**PRA1 family protein (ARL6IP5) in Chlorocebus sabaeus**

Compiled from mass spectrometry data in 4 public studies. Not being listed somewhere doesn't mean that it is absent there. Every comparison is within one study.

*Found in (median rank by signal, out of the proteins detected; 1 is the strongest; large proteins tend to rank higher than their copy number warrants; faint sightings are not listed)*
Vero E6 cells  #430 of 5100 (2 studies, 310 to 550)
Vero E6 cells (Chlorocebus sabaeus with Severe acute respiratory syndrome coronavirus 2)  #650 of 4400 (3 studies, 610 to 1100)
COS-7 cells  #880 of 7900 (1 study)